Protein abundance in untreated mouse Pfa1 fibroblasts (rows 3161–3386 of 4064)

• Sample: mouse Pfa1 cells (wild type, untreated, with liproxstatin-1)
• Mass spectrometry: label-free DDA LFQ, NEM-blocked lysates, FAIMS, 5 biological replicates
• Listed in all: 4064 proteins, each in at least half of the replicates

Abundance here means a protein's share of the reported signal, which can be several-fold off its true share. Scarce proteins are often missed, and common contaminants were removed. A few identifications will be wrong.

3161. Map2k3, Dual specificity mitogen-activated protein kinase kinase 3 [O09110]	16 ppm, detected in 4 of 5
3162. Psmb10, Proteasome subunit beta type-10 [O35955]	16 ppm, detected in 4 of 5
3163. Ccdc43, Coiled-coil domain-containing protein 43 [Q9CR29]	15 ppm, detected in 4 of 5
3164. Rab39b, Ras-related protein Rab-39B [Q8BHC1]	15 ppm, detected in 4 of 5
3165. Pnkp, Bifunctional polynucleotide phosphatase/kinase [Q9JLV6]	15 ppm, detected in 4 of 5
3166. Agpat1, 1-acyl-sn-glycerol-3-phosphate acyltransferase alpha [O35083]	15 ppm, detected in 4 of 5
3167. Tfap4, Activator protein 4 [Q9JIZ5]	15 ppm
3168. Arfgef2, Brefeldin A-inhibited guanine nucleotide-exchange protein 2 [A2A5R2]	15 ppm, detected in 4 of 5
3169. Ptp4a1, Protein tyrosine phosphatase type IVA 1 [Q63739]	15 ppm, detected in 3 of 5
3170. Camsap1, Calmodulin-regulated spectrin-associated protein 1 [A2AHC3]	15 ppm, detected in 3 of 5
3171. Clasp2, CLIP-associating protein 2 [Q8BRT1]	15 ppm
3172. Os9, Protein OS-9 [Q8K2C7]	15 ppm, detected in 3 of 5
3173. Tmem120a, Transmembrane protein 120A [Q8C1E7]	15 ppm, detected in 3 of 5
3174. Vps51, Vacuolar protein sorting-associated protein 51 homolog [Q3UVL4]	15 ppm
3175. Opa1, Dynamin-like GTPase OPA1, mitochondrial [P58281]	15 ppm
3176. Kdm5c, Lysine-specific demethylase 5C [P41230]	15 ppm, detected in 3 of 5
3177. Mbd3, Methyl-CpG-binding domain protein 3 [Q9Z2D8]	15 ppm, detected in 3 of 5
3178. Snx7, Sorting nexin-7 [Q9CY18]	15 ppm, detected in 4 of 5
3179. Ehmt1, Histone-lysine N-methyltransferase EHMT1 [Q5DW34]	15 ppm
3180. Ccz1, Vacuolar fusion protein CCZ1 homolog [Q8C1Y8]	15 ppm
3181. Acox1, Peroxisomal acyl-coenzyme A oxidase 1 [Q9R0H0]	15 ppm, detected in 3 of 5
3182. Ythdc1, YTH domain-containing protein 1 [E9Q5K9]	15 ppm, detected in 3 of 5
3183. Ptgfrn, Prostaglandin F2 receptor negative regulator [Q9WV91]	15 ppm, detected in 4 of 5
3184. Abraxas2, BRISC complex subunit Abraxas 2 [Q3TCJ1]	15 ppm
3185. Bag5, BAG family molecular chaperone regulator 5 [Q8CI32]	15 ppm, detected in 4 of 5
3186. Ep300, Histone acetyltransferase p300 [B2RWS6]	15 ppm, detected in 3 of 5
3187. Vcpip1, Deubiquitinating protein VCPIP1 [Q8CDG3]	15 ppm
3188. Fnta, Protein farnesyltransferase/geranylgeranyltransferase type-1 subunit alpha [Q61239]	15 ppm, detected in 3 of 5
3189. Uqcc2, Ubiquinol-cytochrome c reductase complex assembly factor 2 [Q9CQY6]	15 ppm, detected in 3 of 5
3190. Wdr62, WD repeat-containing protein 62 [Q3U3T8]	15 ppm, detected in 4 of 5
3191. Dok1, Docking protein 1 [P97465]	15 ppm, detected in 4 of 5
3192. Riox2, Ribosomal oxygenase 2 [Q8CD15]	15 ppm, detected in 4 of 5
3193. Dhx16, Pre-mRNA-splicing factor ATP-dependent RNA helicase DHX16 [G3X8X0]	15 ppm
3194. Osbpl9, Oxysterol-binding protein-related protein 9 [A2A8Z1]	15 ppm, detected in 4 of 5
3195. Brcc3, Lys-63-specific deubiquitinase BRCC36 [P46737]	15 ppm, detected in 3 of 5
3196. Gbe1, 1,4-alpha-glucan-branching enzyme [Q9D6Y9]	15 ppm, detected in 3 of 5
3197. Sumf2, Inactive C-alpha-formylglycine-generating enzyme 2 [Q8BPG6]	15 ppm, detected in 4 of 5
3198. Washc4, WASH complex subunit 4 [Q3UMB9]	15 ppm, detected in 4 of 5
3199. Ppil2, RING-type E3 ubiquitin-protein ligase PPIL2 [Q9D787]	15 ppm
3200. Xpnpep3, Xaa-Pro aminopeptidase 3 [B7ZMP1]	15 ppm, detected in 4 of 5
3201. Ephb4, Ephrin type-B receptor 4 [P54761]	15 ppm, detected in 4 of 5
3202. Eri1, 3'-5' exoribonuclease 1 [Q7TMF2]	15 ppm, detected in 3 of 5
3203. Smg8, Nonsense-mediated mRNA decay factor SMG8 [Q8VE18]	15 ppm, detected in 4 of 5
3204. Ep400, E1A-binding protein p400 [Q8CHI8]	15 ppm
3205. Hjurp, Holliday junction recognition protein [Q6PG16]	15 ppm, detected in 4 of 5
3206. Akap10, A-kinase anchor protein 10, mitochondrial [O88845]	15 ppm, detected in 4 of 5
3207. Acsl3, Fatty acid CoA ligase Acsl3 [Q9CZW4]	15 ppm, detected in 4 of 5
3208. Fastkd5, FAST kinase domain-containing protein 5, mitochondrial [Q7TMV3]	15 ppm
3209. Wdr73, Integrator complex assembly factor WDR73 [Q9CWR1]	15 ppm, detected in 4 of 5
3210. Orc5, Origin recognition complex subunit 5 [Q9WUV0]	15 ppm, detected in 3 of 5
3211. Fbxo3, F-box only protein 3 [Q9DC63]	15 ppm, detected in 3 of 5
3212. Arhgap35, Rho GTPase-activating protein 35 [Q91YM2]	15 ppm, detected in 4 of 5
3213. Abhd12, Lysophosphatidylserine lipase ABHD12 [Q99LR1]	15 ppm, detected in 4 of 5
3214. Nudt19, Acyl-coenzyme A diphosphatase NUDT19 [P11930]	15 ppm
3215. Mpc2, Mitochondrial pyruvate carrier 2 [Q9D023]	15 ppm, detected in 4 of 5
3216. Fxyd5, FXYD domain-containing ion transport regulator 5 [P97808]	15 ppm, detected in 4 of 5
3217. Man1a2, Mannosyl-oligosaccharide 1,2-alpha-mannosidase IB [P39098]	15 ppm, detected in 3 of 5
3218. Aga, N(4)-(beta-N-acetylglucosaminyl)-L-asparaginase [Q64191]	15 ppm, detected in 4 of 5
3219. Ranbp9, Ran-binding protein 9 [P69566]	15 ppm, detected in 4 of 5
3220. Ccdc137, Coiled-coil domain-containing protein 137 [Q8R0K4]	15 ppm, detected in 4 of 5
3221. Tma16, Translation machinery-associated protein 16 [Q9CR02]	15 ppm, detected in 4 of 5
3222. Nr2f2/Nr2f1, COUP transcription factor 2 [P43135]	15 ppm, detected in 3 of 5
3223. Cdc123, Translation initiation factor eIF2 assembly protein [Q8CII2]	15 ppm, detected in 3 of 5
3224. Snap29, Synaptosomal-associated protein 29 [Q9ERB0]	15 ppm, detected in 4 of 5
3225. Noa1, Nitric oxide-associated protein 1 [Q9JJG9]	15 ppm, detected in 3 of 5
3226. Tp53bp2, Apoptosis-stimulating of p53 protein 2 [Q8CG79]	15 ppm, detected in 4 of 5
3227. Hmgcl, Hydroxymethylglutaryl-CoA lyase, mitochondrial [P38060]	15 ppm, detected in 3 of 5
3228. Atp6v1f, V-type proton ATPase subunit F [Q9D1K2]	15 ppm, detected in 4 of 5
3229. Irf2bpl, Probable E3 ubiquitin-protein ligase IRF2BPL [Q8K3X4]	14 ppm, detected in 4 of 5
3230. Cnpy4, Protein canopy homolog 4 [Q8BQ47]	14 ppm, detected in 3 of 5
3231. Glmn, Glomulin [Q8BZM1]	14 ppm, detected in 3 of 5
3232. Aven, Cell death regulator Aven [Q9D9K3]	14 ppm, detected in 4 of 5
3233. Crot, Peroxisomal carnitine O-octanoyltransferase [Q9DC50]	14 ppm, detected in 3 of 5
3234. Col7a1, Collagen alpha-1(VII) chain [Q63870]	14 ppm, detected in 3 of 5
3235. Znf771, Zinc finger protein 771 [Q8BJ90]	14 ppm, detected in 3 of 5
3236. Orc4, Origin recognition complex subunit 4 [O88708]	14 ppm, detected in 4 of 5
3237. Cd109, CD109 antigen [Q8R422]	14 ppm, detected in 4 of 5
3238. Adprs, ADP-ribosylhydrolase ARH3 [Q8CG72]	14 ppm
3239. Cog3, Conserved oligomeric Golgi complex subunit 3 [Q8CI04]	14 ppm
3240. Magi1, Membrane-associated guanylate kinase, WW and PDZ domain-containing protein 1 [Q6RHR9]	14 ppm, detected in 3 of 5
3241. Relch, RAB11-binding protein RELCH [Q148V7]	14 ppm, detected in 3 of 5
3242. Pc, Pyruvate carboxylase, mitochondrial [Q05920]	14 ppm
3243. Atm, Serine-protein kinase ATM [Q62388]	14 ppm, detected in 3 of 5
3244. Spats2, Spermatogenesis-associated serine-rich protein 2 [Q8K1N4]	14 ppm, detected in 4 of 5
3245. Phf3, PHD finger protein 3 [B2RQG2]	14 ppm, detected in 4 of 5
3246. Trmt11, tRNA (guanine(10)-N(2))-methyltransferase TRMT11 [Q9CWH5]	14 ppm, detected in 4 of 5
3247. Pld2, Phospholipase D2 [P97813]	14 ppm, detected in 3 of 5
3248. Mcl1, Induced myeloid leukemia cell differentiation protein Mcl-1 homolog [P97287]	14 ppm, detected in 4 of 5
3249. Supv3l1, ATP-dependent RNA helicase SUPV3L1, mitochondrial [Q80YD1]	14 ppm, detected in 4 of 5
3250. Eif4enif1, Eukaryotic translation initiation factor 4E transporter [Q9EST3]	14 ppm, detected in 4 of 5
3251. Vac14, Protein VAC14 homolog [Q80WQ2]	14 ppm, detected in 3 of 5
3252. Sugp1, SURP and G-patch domain-containing protein 1 [Q8CH02]	14 ppm
3253. Rpf1, Ribosome production factor 1 [Q7TND5]	14 ppm, detected in 3 of 5
3254. Cnot4, CCR4-NOT transcription complex subunit 4 [Q8BT14]	14 ppm, detected in 4 of 5
3255. Patl1, Protein PAT1 homolog 1 [Q3TC46]	14 ppm, detected in 4 of 5
3256. Arfgap3, ADP-ribosylation factor GTPase-activating protein 3 [Q9D8S3]	14 ppm
3257. Ggct, Gamma-glutamylcyclotransferase [Q9D7X8]	14 ppm, detected in 3 of 5
3258. Stx5, Syntaxin-5 [Q8K1E0]	14 ppm, detected in 3 of 5
3259. Myo9b, Unconventional myosin-IXb [Q9QY06]	14 ppm
3260. Rex1bd, Required for excision 1-B domain-containing protein [Q9CYZ6]	14 ppm, detected in 4 of 5
3261. Rcc1l, RCC1-like G exchanging factor-like protein [Q9CYF5]	14 ppm, detected in 4 of 5
3262. Vps50, Syndetin [Q8CI71]	14 ppm, detected in 3 of 5
3263. Virma, Protein virilizer homolog [A2AIV2]	14 ppm, detected in 3 of 5
3264. Katna1, Katanin p60 ATPase-containing subunit A1 [Q9WV86]	14 ppm, detected in 4 of 5
3265. Wwc2, Protein WWC2 [Q6NXJ0]	14 ppm
3266. Hmg20a, High mobility group protein 20A [Q9DC33]	14 ppm, detected in 4 of 5
3267. Exoc1, Exocyst complex component 1 [Q8R3S6]	14 ppm, detected in 4 of 5
3268. Poglut1, Protein O-glucosyltransferase 1 [Q8BYB9]	14 ppm, detected in 3 of 5
3269. Sntb2, Beta-2-syntrophin [Q61235]	14 ppm, detected in 4 of 5
3270. Sun1, SUN domain-containing protein 1 [Q9D666]	14 ppm, detected in 3 of 5
3271. Mars2, Methionine--tRNA ligase, mitochondrial [Q499X9]	14 ppm
3272. Tmed2, Transmembrane emp24 domain-containing protein 2 [Q9R0Q3]	14 ppm, detected in 3 of 5
3273. Nek6, Serine/threonine-protein kinase Nek6 [Q9ES70]	14 ppm
3274. Chuk, Inhibitor of nuclear factor kappa-B kinase subunit alpha [Q60680]	14 ppm, detected in 4 of 5
3275. Parn, Poly(A)-specific ribonuclease PARN [Q8VDG3]	14 ppm, detected in 4 of 5
3276. Prkcd, Protein kinase C delta type [P28867]	14 ppm, detected in 4 of 5
3277. Srpk2, SRSF protein kinase 2 [O54781]	14 ppm
3278. Rraga/Rragb, Ras-related GTP-binding protein A [Q80X95]	14 ppm, detected in 3 of 5
3279. Nf1, Neurofibromin [Q04690]	14 ppm, detected in 3 of 5
3280. Carnmt1, Carnosine N-methyltransferase [Q80UY1]	14 ppm, detected in 3 of 5
3281. Stat6, Signal transducer and transcription activator 6 [P52633]	14 ppm, detected in 3 of 5
3282. Brd8, Bromodomain-containing protein 8 [Q8R3B7]	14 ppm, detected in 3 of 5
3283. Itgb7, Integrin beta-7 [P26011]	14 ppm, detected in 3 of 5
3284. Bub1, Mitotic checkpoint serine/threonine-protein kinase BUB1 [O08901]	14 ppm, detected in 4 of 5
3285. Timm22, Mitochondrial import inner membrane translocase subunit Tim22 [Q9CQ85]	14 ppm, detected in 4 of 5
3286. Aida, Axin interactor, dorsalization-associated protein [Q8C4Q6]	14 ppm, detected in 3 of 5
3287. Med15, Mediator of RNA polymerase II transcription subunit 15 [Q924H2]	14 ppm, detected in 3 of 5
3288. Cbl, E3 ubiquitin-protein ligase CBL [P22682]	14 ppm
3289. Bacc1, BPTF associated chromatin complex component 1 [A2CF80]	13 ppm, detected in 4 of 5
3290. Pex5, Peroxisomal targeting signal 1 receptor [O09012]	13 ppm, detected in 4 of 5
3291. Tfam, Transcription factor A, mitochondrial [P40630]	13 ppm
3292. Lama5, Laminin subunit alpha-5 [Q61001]	13 ppm
3293. Tmem168, Transmembrane protein 168 [Q91VX9]	13 ppm
3294. Wfs1, Wolframin [P56695]	13 ppm, detected in 4 of 5
3295. Akap9, A-kinase anchor protein 9 [Q70FJ1]	13 ppm, detected in 4 of 5
3296. Slain2, SLAIN motif-containing protein 2 [Q8CI08]	13 ppm, detected in 4 of 5
3297. Osbpl8, Oxysterol-binding protein-related protein 8 [B9EJ86]	13 ppm, detected in 4 of 5
3298. Vamp4, Vesicle-associated membrane protein 4 [O70480]	13 ppm, detected in 3 of 5
3299. Steap3, Metalloreductase STEAP3 [Q8CI59]	13 ppm, detected in 3 of 5
3300. Mrpl27, Large ribosomal subunit protein bL27m [Q99N92]	13 ppm
3301. Ptpn12, Tyrosine-protein phosphatase non-receptor type 12 [P35831]	13 ppm, detected in 3 of 5
3302. Etnk1, Ethanolamine kinase 1 [Q9D4V0]	13 ppm, detected in 3 of 5
3303. Med17, Mediator of RNA polymerase II transcription subunit 17 [Q8VCD5]	13 ppm, detected in 4 of 5
3304. Kirrel1, Kin of IRRE-like protein 1 [Q80W68]	13 ppm
3305. Nt5dc1, 5'-nucleotidase domain-containing protein 1 [Q8C5P5]	13 ppm, detected in 3 of 5
3306. Nemf, Ribosome quality control complex subunit NEMF [Q8CCP0]	13 ppm, detected in 4 of 5
3307. Micu2, Calcium uptake protein 2, mitochondrial [Q8CD10]	13 ppm
3308. Lancl2, LanC-like protein 2 [Q9JJK2]	13 ppm, detected in 3 of 5
3309. Spp1, Osteopontin [P10923]	13 ppm, detected in 4 of 5
3310. Nmt2, Glycylpeptide N-tetradecanoyltransferase 2 [O70311]	13 ppm, detected in 3 of 5
3311. Diablo, Diablo IAP-binding mitochondrial protein [Q9JIQ3]	13 ppm
3312. Ubl7, Ubiquitin-like protein 7 [Q91W67]	13 ppm, detected in 3 of 5
3313. Pigk, GPI-anchor transamidase [Q9CXY9]	13 ppm, detected in 4 of 5
3314. Prpf38a, Pre-mRNA-splicing factor 38A [Q4FK66]	13 ppm, detected in 3 of 5
3315. Cdk18, Cyclin-dependent kinase 18 [Q04899]	13 ppm, detected in 3 of 5
3316. Mrpl33, Large ribosomal subunit protein bL33m [Q9CQP0]	13 ppm, detected in 3 of 5
3317. Palm, Paralemmin-1 [Q9Z0P4]	13 ppm, detected in 4 of 5
3318. Smc6, Structural maintenance of chromosomes protein 6 [Q924W5]	13 ppm, detected in 4 of 5
3319. Camk2g/Camk2b, Calcium/calmodulin-dependent protein kinase type II subunit gamma [Q923T9]	13 ppm, detected in 3 of 5
3320. Stat1, Signal transducer and activator of transcription 1 [P42225]	13 ppm, detected in 4 of 5
3321. Ndufb3, NADH dehydrogenase [ubiquinone] 1 beta subcomplex subunit 3 [Q9CQZ6]	13 ppm, detected in 4 of 5
3322. Mia2, Melanoma inhibitory activity protein 2 [Q91ZV0]	13 ppm, detected in 3 of 5
3323. Stx7, Syntaxin-7 [O70439]	13 ppm, detected in 3 of 5
3324. Ube2a, Ubiquitin-conjugating enzyme E2 A [Q9Z255]	13 ppm, detected in 3 of 5
3325. Vps33a, Vacuolar protein sorting-associated protein 33A [Q9D2N9]	13 ppm, detected in 3 of 5
3326. Tax1bp1, Tax1-binding protein 1 homolog [Q3UKC1]	13 ppm
3327. Strn4, Striatin-4 [P58404]	13 ppm
3328. Shcbp1, SHC SH2 domain-binding protein 1 [Q9Z179]	13 ppm, detected in 4 of 5
3329. Rnaseh2b, Ribonuclease H2 subunit B [Q80ZV0]	13 ppm, detected in 3 of 5
3330. Pold3, DNA polymerase delta subunit 3 [Q9EQ28]	13 ppm, detected in 4 of 5
3331. Pole4, DNA polymerase epsilon subunit 4 [Q9CQ36]	13 ppm, detected in 4 of 5
3332. Glyr1, Cytokine-like nuclear factor N-PAC [Q922P9]	13 ppm, detected in 4 of 5
3333. Rala, Ras-related protein Ral-A [P63321]	13 ppm, detected in 3 of 5
3334. Ncapg2, Condensin-2 complex subunit G2 [Q6DFV1]	13 ppm, detected in 3 of 5
3335. Rad18, E3 ubiquitin-protein ligase RAD18 [Q9QXK2]	13 ppm
3336. Otud7b, OTU domain-containing protein 7B [B2RUR8]	13 ppm, detected in 3 of 5
3337. Mtmr3, Phosphatidylinositol-3,5-bisphosphate 3-phosphatase MTMR3 [Q8K296]	13 ppm, detected in 3 of 5
3338. Mtif2, Translation initiation factor IF-2, mitochondrial [Q91YJ5]	13 ppm, detected in 4 of 5
3339. Klhl9/Klhl13, Kelch-like protein 9 [Q6ZPT1]	13 ppm, detected in 3 of 5
3340. Ubr3, E3 ubiquitin-protein ligase UBR3 [Q5U430]	13 ppm, detected in 4 of 5
3341. Coq9, Ubiquinone biosynthesis protein COQ9, mitochondrial [Q8K1Z0]	13 ppm, detected in 3 of 5
3342. Cwf19l1, CWF19-like protein 1 [Q8CI33]	13 ppm, detected in 3 of 5
3343. Retreg1, Reticulophagy regulator 1 [Q8VE91]	13 ppm, detected in 3 of 5
3344. Klhl11, Kelch-like protein 11 [Q8CE33]	13 ppm, detected in 4 of 5
3345. Stx4, Syntaxin-4 [P70452]	13 ppm, detected in 4 of 5
3346. Rab4b, Ras-related protein Rab-4B [Q91ZR1]	13 ppm, detected in 4 of 5
3347. Grcc10, Protein C10 [O35127]	13 ppm, detected in 4 of 5
3348. Ss18, Protein SSXT [Q62280]	13 ppm, detected in 3 of 5
3349. Sars2, Serine--tRNA ligase, mitochondrial [Q9JJL8]	13 ppm, detected in 3 of 5
3350. Pcdhgc3, Protocadherin gamma-C3 [Q91XX1]	13 ppm, detected in 3 of 5
3351. Tmem9, Proton-transporting V-type ATPase complex assembly regulator TMEM9 [Q9CR23]	13 ppm, detected in 3 of 5
3352. Mrps15, Small ribosomal subunit protein uS15m [Q9DC71]	13 ppm, detected in 4 of 5
3353. Ltn1, E3 ubiquitin-protein ligase listerin [Q6A009]	13 ppm, detected in 4 of 5
3354. Uevld, Ubiquitin-conjugating enzyme E2 variant 3 [Q3U1V6]	12 ppm, detected in 3 of 5
3355. Smap2, Stromal membrane-associated protein 2 [Q7TN29]	12 ppm, detected in 4 of 5
3356. Heatr6, HEAT repeat-containing protein 6 [Q6P1G0]	12 ppm, detected in 3 of 5
3357. Crebbp, Histone lysine acetyltransferase CREBBP [P45481]	12 ppm, detected in 3 of 5
3358. Tnrc6b, Trinucleotide repeat-containing gene 6B protein [Q8BKI2]	12 ppm
3359. Asf1a, Histone chaperone ASF1A [Q9CQE6]	12 ppm, detected in 3 of 5
3360. Znf281, Zinc finger protein 281 [Q99LI5]	12 ppm, detected in 4 of 5
3361. Cacna1a, Voltage-dependent P/Q-type calcium channel subunit alpha-1A [P97445]	12 ppm, detected in 3 of 5
3362. Taco1, Translational activator of cytochrome c oxidase 1 [Q8K0Z7]	12 ppm, detected in 4 of 5
3363. Lancl1, Glutathione S-transferase LANCL1 [O89112]	12 ppm, detected in 3 of 5
3364. Fto, Alpha-ketoglutarate-dependent dioxygenase FTO [Q8BGW1]	12 ppm, detected in 3 of 5
3365. Kctd10, BTB/POZ domain-containing adapter for CUL3-mediated RhoA degradation protein 3 [Q922M3]	12 ppm, detected in 3 of 5
3366. Fastkd2, FAST kinase domain-containing protein 2, mitochondrial [Q922E6]	12 ppm, detected in 3 of 5
3367. Tapbp, Tapasin [Q9R233]	12 ppm, detected in 3 of 5
3368. Fignl1, Fidgetin-like protein 1 [Q8BPY9]	12 ppm, detected in 4 of 5
3369. Pdcl, Phosducin-like protein [Q9DBX2]	12 ppm, detected in 4 of 5
3370. Cpne2, Copine-2 [P59108]	12 ppm, detected in 4 of 5
3371. Urb1, Nucleolar pre-ribosomal-associated protein 1 [Q571H0]	12 ppm, detected in 4 of 5
3372. Pyroxd1, Pyridine nucleotide-disulfide oxidoreductase domain-containing protein 1 [Q3TMV7]	12 ppm, detected in 4 of 5
3373. Smarcad1, SWI/SNF-related matrix-associated actin-dependent regulator of chromatin subfamily A containing DEAD/H box 1 [Q04692]	12 ppm, detected in 4 of 5
3374. Gga3, ADP-ribosylation factor-binding protein GGA3 [Q8BMI3]	12 ppm, detected in 3 of 5
3375. Dnajc17, DnaJ homolog subfamily C member 17 [Q91WT4]	12 ppm, detected in 4 of 5
3376. Upf2, Regulator of nonsense transcripts 2 [A2AT37]	12 ppm, detected in 3 of 5
3377. Ubp1, Upstream-binding protein 1 [Q811S7]	12 ppm, detected in 4 of 5
3378. Ccn1, CCN family member 1 [P18406]	12 ppm, detected in 3 of 5
3379. Rigi, Antiviral innate immune response receptor RIG-I [Q6Q899]	12 ppm, detected in 3 of 5
3380. Plekho2, Pleckstrin homology domain-containing family O member 2 [Q8K124]	12 ppm, detected in 3 of 5
3381. L3hypdh, Trans-L-3-hydroxyproline dehydratase [Q9CXA2]	12 ppm, detected in 4 of 5
3382. Nucb2, Nucleobindin-2 [P81117]	12 ppm, detected in 3 of 5
3383. Stim2, Stromal interaction molecule 2 [P83093]	12 ppm, detected in 3 of 5
3384. Phf14, PHD finger protein 14 [Q9D4H9]	12 ppm, detected in 3 of 5
3385. Prune1, Exopolyphosphatase PRUNE1 [Q8BIW1]	12 ppm, detected in 4 of 5
3386. Exoc4, Exocyst complex component 4 [O35382]	12 ppm